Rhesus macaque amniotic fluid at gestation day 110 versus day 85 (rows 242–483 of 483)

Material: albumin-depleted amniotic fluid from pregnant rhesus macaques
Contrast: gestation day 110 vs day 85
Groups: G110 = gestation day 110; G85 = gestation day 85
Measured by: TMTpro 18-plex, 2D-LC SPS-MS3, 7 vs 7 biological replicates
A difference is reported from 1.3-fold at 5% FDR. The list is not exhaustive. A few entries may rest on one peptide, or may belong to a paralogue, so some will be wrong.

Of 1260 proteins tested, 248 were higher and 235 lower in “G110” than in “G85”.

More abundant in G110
CHRD (Chordin)	1.9-fold
TPD52L2 (TPD52 like 2)	1.9-fold
HNRNPA1 (Heterogeneous nuclear ribonucleoprotein A1)	1.9-fold
IL1R1 (Interleukin 1 receptor type 1)	1.8-fold
TP53I3 (Tumor protein p53 inducible protein 3)	1.8-fold
TGM2 (Protein-glutamine gamma-glutamyltransferase 2 isoform a)	1.8-fold
PLEC (Plectin)	1.8-fold
GDF15 (Growth differentiation factor 15)	1.8-fold
CTSB (Cathepsin B)	1.8-fold
TGOLN2 (Trans-golgi network protein 2)	1.8-fold
PRKCSH (Glucosidase 2 subunit beta)	1.8-fold
LTF (Lactotransferrin)	1.8-fold
OGN (Mimecan)	1.8-fold
PGD (6-phosphogluconate dehydrogenase, decarboxylating)	1.8-fold
SLPI (Secretory leukocyte peptidase inhibitor)	1.8-fold
LGALS3 (Galectin)	1.7-fold
SFTPB (Surfactant protein B)	1.7-fold
HSP90B1 (Endoplasmin)	1.7-fold
PRDX2 (Peroxiredoxin-2 isoform a)	1.7-fold
AHCY (Adenosylhomocysteinase)	1.7-fold
PPP2R1B (Protein phosphatase 2 scaffold subunit Abeta)	1.7-fold
PRDX5 (Peroxiredoxin-5)	1.7-fold
GGCT (Gamma-glutamylcyclotransferase)	1.7-fold
SEMA3A (Semaphorin 3A)	1.7-fold
NOG (Noggin)	1.7-fold
EVPL (Envoplakin)	1.7-fold
ITM2B (Integral membrane protein 2)	1.7-fold
PRL (Prolactin)	1.7-fold
TMOD3 (Tropomodulin 3)	1.7-fold
LOC720791 (Ribonuclease inhibitor)	1.7-fold
CFD (Complement factor D)	1.7-fold
SERPINE2 (Serpin family E member 2)	1.7-fold
VCP (Transitional endoplasmic reticulum ATPase)	1.7-fold
A0A5F8A2S3 (Uncharacterized protein)	1.7-fold
HNRNPD (Heterogeneous nuclear ribonucleoprotein D0 isoform a)	1.7-fold
SOD1 (Superoxide dismutase [Cu-Zn])	1.7-fold
CAPS (Calcyphosine)	1.6-fold
SELENOF (Selenoprotein F)	1.6-fold
LMO7 (LIM domain 7)	1.6-fold
A0A5F8AN73 (RRM domain-containing protein)	1.6-fold
MXRA8 (Matrix remodeling-associated protein 8)	1.6-fold
ITIH5 (Inter-alpha-trypsin inhibitor heavy chain 5)	1.6-fold
SLIT3 (Slit guidance ligand 3)	1.6-fold
CFL1 (Cofilin-1)	1.6-fold
ACTN4 (Actinin alpha 4)	1.6-fold
VCAM1 (Vascular cell adhesion molecule 1)	1.6-fold
ERO1A (Endoplasmic reticulum oxidoreductase 1 alpha)	1.6-fold
NFASC (Neurofascin)	1.6-fold
VMO1 (Vitelline membrane outer layer 1 homolog)	1.6-fold
TWF1 (Twinfilin actin binding protein 1)	1.6-fold
HSP90AB1 (Heat shock protein 90 alpha family class B member 1)	1.6-fold
UBC (Uncharacterized protein)	1.6-fold
SPTAN1 (Spectrin alpha chain, brain isoform 2)	1.6-fold
ASAH1 (Ceramidase)	1.6-fold
DSG3 (Desmoglein 3)	1.6-fold
LMNA (Lamin A/C)	1.6-fold
DBI (Diazepam binding inhibitor, acyl-CoA binding protein)	1.6-fold
CAPN2 (Calpain-2 catalytic subunit)	1.6-fold
INHA (Inhibin alpha chain)	1.6-fold
SELENBP1 (Selenium-binding protein 1)	1.6-fold
INHBA (Inhibin beta A chain)	1.6-fold
FGA (Fibrinogen alpha chain)	1.6-fold
CRABP2 (Cellular retinoic acid-binding protein 2)	1.5-fold
TBCA (Tubulin-specific chaperone A)	1.5-fold
UBA1 (E1 ubiquitin-activating enzyme)	1.5-fold
TAGLN2 (Transgelin)	1.5-fold
GALM (Aldose 1-epimerase)	1.5-fold
DDAH2 (Dimethylargininase)	1.5-fold
TFPI (Tissue factor pathway inhibitor)	1.5-fold
PYGL (Alpha-1,4 glucan phosphorylase)	1.5-fold
ATP6AP1 (ATPase H+ transporting accessory protein 1)	1.5-fold
STIP1 (Stress-induced-phosphoprotein 1)	1.5-fold
PRDX6 (Peroxiredoxin-6)	1.5-fold
ATIC (Bifunctional purine biosynthesis protein ATIC)	1.5-fold
CRISP3 (Cysteine rich secretory protein 3)	1.5-fold
GLUL (Glutamine synthetase)	1.5-fold
PROC (Vitamin K-dependent protein C)	1.5-fold
FAM3D (FAM3 metabolism regulating signaling molecule D)	1.5-fold
JAM2 (Junctional adhesion molecule 2)	1.5-fold
GALNT1 (Polypeptide N-acetylgalactosaminyltransferase)	1.5-fold
GLRX (Glutaredoxin)	1.5-fold
GSTM5 (Glutathione transferase)	1.5-fold
PPIA (Peptidyl-prolyl cis-trans isomerase A)	1.5-fold
TXNDC17 (Thioredoxin domain-containing protein 17)	1.5-fold
CAT (Catalase)	1.5-fold
ACP3 (Acid phosphatase 3)	1.5-fold
PGM2 (Phosphoglucomutase-2)	1.5-fold
PTPRM (Protein-tyrosine-phosphatase)	1.5-fold
GMFB (Glia maturation factor)	1.5-fold
CD44 (CD44 antigen)	1.5-fold
ABHD14B (Abhydrolase domain containing 14B)	1.5-fold
PDLIM5 (PDZ and LIM domain 5)	1.5-fold
ADAMTS5 (ADAM metallopeptidase with thrombospondin type 1 motif 5)	1.4-fold
MYL9 (Myosin light chain 9)	1.4-fold
TXN (Thioredoxin)	1.4-fold
DSTN (Destrin)	1.4-fold
GDI1 (Rab GDP dissociation inhibitor)	1.4-fold
CAPG (Macrophage-capping protein)	1.4-fold
PAM (Peptidyl-glycine alpha-amidating monooxygenase isoform a preproprotein)	1.4-fold
MAP4 (Microtubule-associated protein)	1.4-fold
GLO1 (Lactoylglutathione lyase)	1.4-fold
ART4 (NAD(P)(+)--arginine ADP-ribosyltransferase)	1.4-fold
KLK8 (Kallikrein related peptidase 8)	1.4-fold
ACTR3 (Actin-related protein 3)	1.4-fold
SERBP1 (SERPINE1 mRNA binding protein 1)	1.4-fold
ACTC1 (Actin alpha cardiac muscle 1)	1.4-fold
F7H566 (Purine nucleoside phosphorylase)	1.4-fold
BLVRB (Biliverdin reductase B)	1.4-fold
MIF (Macrophage migration inhibitory factor)	1.4-fold
GSTP1 (Glutathione S-transferase P)	1.4-fold
CAPZA1 (F-actin-capping protein subunit alpha)	1.4-fold
LDHA (L-lactate dehydrogenase)	1.4-fold
CAPNS1 (Calpain small subunit 1)	1.4-fold
ATOX1 (Antioxidant 1 copper chaperone)	1.4-fold
CAND1 (Cullin associated and neddylation dissociated 1)	1.4-fold
YWHAB (Tyrosine 3-monooxygenase/tryptophan 5-monooxygenase activation protein beta)	1.4-fold
CANT1 (Calcium activated nucleotidase 1)	1.4-fold
CTSC (Dipeptidyl peptidase 1)	1.4-fold
CST5 (Cystatin D)	1.4-fold
EEF1A1 (Elongation factor 1-alpha)	1.3-fold
YWHAZ (14-3-3 protein zeta/delta)	1.3-fold
TPM3 (Tropomyosin 3)	1.3-fold
STMN1 (Stathmin 1)	1.3-fold
SERPINB6 (Serpin family B member 6)	1.3-fold
PGAM1 (Phosphoglycerate mutase)	1.3-fold
GARS1 (Glycine--tRNA ligase)	1.3-fold
ESD (S-formylglutathione hydrolase)	1.3-fold

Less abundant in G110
AFM (Afamin)	1.7-fold
BOC (BOC cell adhesion associated, onco regulated)	1.7-fold
SERPINA6 (Serpin family A member 6)	1.7-fold
MXRA5 (Uncharacterized protein)	1.7-fold
CSPG4 (Chondroitin sulfate proteoglycan 4)	1.7-fold
SERPINA1 (Serpin family A member 1)	1.7-fold
VTN (Vitronectin)	1.7-fold
IGLV11-55 (Immunoglobulin lambda variable 11-55 (non-functional))	1.7-fold
STC1 (Stanniocalcin 1)	1.7-fold
HGFAC (HGF activator)	1.7-fold
MMP11 (Matrix metallopeptidase 11)	1.7-fold
ENPEP (Aminopeptidase)	1.7-fold
SPON1 (Spondin-1)	1.7-fold
IGHV7-81 (Immunoglobulin heavy variable 7-81 (non-functional))	1.7-fold
MANBA (Beta-mannosidase)	1.7-fold
HTRA3 (HtrA serine peptidase 3)	1.6-fold
IGLV9-49 (Immunoglobulin lambda variable 9-49)	1.6-fold
A1BG (Alpha-1-B glycoprotein)	1.6-fold
TRHDE (Thyrotropin releasing hormone degrading enzyme)	1.6-fold
SERPINC1 (Antithrombin-III)	1.6-fold
PLG (Plasminogen)	1.6-fold
FLNC (Filamin C)	1.6-fold
ITIH3 (Inter-alpha-trypsin inhibitor heavy chain 3)	1.6-fold
COL12A1 (Collagen type XII alpha 1 chain)	1.6-fold
F7GMK4 (Ig-like domain-containing protein)	1.6-fold
EXT1 (Exostosin-1)	1.6-fold
H9H523 (Ig-like domain-containing protein)	1.6-fold
COL18A1 (Collagen type XVIII alpha 1 chain)	1.6-fold
LRP1 (LDL receptor related protein 1)	1.6-fold
GC (Vitamin D-binding protein)	1.6-fold
ITIH1 (Inter-alpha-trypsin inhibitor heavy chain 1)	1.6-fold
CCN2 (Cellular communication network factor 2)	1.6-fold
VSIG4 (V-set and immunoglobulin domain containing 4)	1.6-fold
CD5L (CD5 molecule like)	1.6-fold
A0A5F8AD54 (Ig-like domain-containing protein)	1.6-fold
LOC721200 (Uncharacterized protein)	1.6-fold
WNT5B (Protein Wnt)	1.6-fold
SERPINA7 (Serpin family A member 7)	1.6-fold
EFEMP2 (EGF containing fibulin extracellular matrix protein 2)	1.5-fold
CFI (Uncharacterized protein)	1.5-fold
GPC4 (Glypican-4)	1.5-fold
IDS (Iduronate 2-sulfatase)	1.5-fold
IGHV3-15 (Immunoglobulin heavy variable 3-15)	1.5-fold
MAN2B2 (Alpha-mannosidase)	1.5-fold
REN (Renin)	1.5-fold
A0A5F8AUP2 (Ig-like domain-containing protein)	1.5-fold
LYVE1 (Lymphatic vessel endothelial hyaluronan receptor 1)	1.5-fold
CFH (Uncharacterized protein)	1.5-fold
F12 (Coagulation factor XII)	1.5-fold
ANGPTL2 (Angiopoietin like 2)	1.5-fold
CLSTN1 (Calsyntenin 1)	1.5-fold
FOLH1 (Folate hydrolase 1)	1.5-fold
KNG1 (Kininogen 1)	1.5-fold
SELL (L-selectin)	1.5-fold
CPQ (Carboxypeptidase Q)	1.5-fold
CCDC80 (Coiled-coil domain containing 80)	1.5-fold
C5 (Complement C5)	1.5-fold
RCN1 (Reticulocalbin 1)	1.5-fold
APOE (Apolipoprotein E)	1.5-fold
CD109 (CD109 molecule)	1.5-fold
GNB2 (G protein subunit beta 2)	1.5-fold
SERPINF1 (Serpin family F member 1)	1.5-fold
ICOSLG (Uncharacterized protein)	1.5-fold
RAP1B (RAP1B, member of RAS onco family)	1.5-fold
TIMP1 (Metalloproteinase inhibitor 1)	1.5-fold
A0A5F7ZIK9 (Ig-like domain-containing protein)	1.5-fold
FAT4 (FAT atypical cadherin 4)	1.5-fold
LTBP2 (Latent transforming growth factor beta binding protein 2)	1.5-fold
CD46 (Membrane cofactor protein)	1.5-fold
IL1RAP (Interleukin-1 receptor accessory protein)	1.5-fold
MMP19 (Matrix metallopeptidase 19)	1.5-fold
CD93 (CD93 molecule)	1.5-fold
A0A5F7ZCL0 (Ig-like domain-containing protein)	1.5-fold
MYLK (Myosin light chain kinase, smooth muscle)	1.4-fold
CRTAC1 (Cartilage acidic protein 1)	1.4-fold
EFNB1 (Ephrin-B1)	1.4-fold
CP (Ceruloplasmin)	1.4-fold
PAPPA (Pappalysin 1)	1.4-fold
APOH (Beta-2-glycoprotein 1)	1.4-fold
IGFALS (Insulin like growth factor binding protein acid labile subunit)	1.4-fold
GAS1 (Growth arrest specific 1)	1.4-fold
FSTL1 (Follistatin like 1)	1.4-fold
TGFBR3 (Transforming growth factor beta receptor 3)	1.4-fold
CDH5 (Cadherin-5)	1.4-fold
TWSG1 (Twisted gastrulation BMP signaling modulator 1)	1.4-fold
AGA (Aspartylglucosaminidase)	1.4-fold
MATN2 (Matrilin 2)	1.4-fold
COL6A3 (Collagen type VI alpha 3 chain)	1.4-fold
MAN2A1 (Alpha-mannosidase)	1.4-fold
ADAMTS4 (A disintegrin and metalloproteinase with thrombospondin motifs 4 preproprotein)	1.4-fold
EPHA4 (Receptor protein-tyrosine kinase)	1.4-fold
PCOLCE (Procollagen C-endopeptidase enhancer)	1.4-fold
SERPINF2 (Serpin family F member 2)	1.4-fold
SERPINI1 (Neuroserpin)	1.4-fold
LSAMP (Limbic system associated membrane protein)	1.4-fold
IGHV3-72 (Ig-like domain-containing protein)	1.4-fold
ORM1 (Alpha-1-acid glycoprotein)	1.4-fold
H9H2V9 (Ig-like domain-containing protein)	1.4-fold
CSF1R (Receptor protein-tyrosine kinase)	1.4-fold
F13B (Coagulation factor XIII B chain)	1.4-fold
BMP1 (Metalloendopeptidase)	1.4-fold
KLKB1 (Kallikrein B1)	1.4-fold
GSN (Gelsolin)	1.3-fold
B3GNT2 (Hexosyltransferase)	1.3-fold
ANGPTL1 (Angiopoietin like 1)	1.3-fold
A0A5F7ZGG3 (Ig-like domain-containing protein)	1.3-fold
COL11A1 (Collagen alpha-1(XI) chain isoform A preproprotein)	1.3-fold
SERPINA4 (Serpin family A member 4)	1.3-fold
CLEC14A (C-type lectin domain containing 14A)	1.3-fold
CDH13 (Cadherin-13)	1.3-fold
LOC722253 (Ig-like domain-containing protein)	1.3-fold
BTD (Biotinidase)	1.3-fold
C6 (Complement component C6)	1.3-fold
GSR (Glutathione reductase)	1.3-fold
ERVMER34-1 (Endogenous retrovirus group MER34 member 1, envelope)	1.3-fold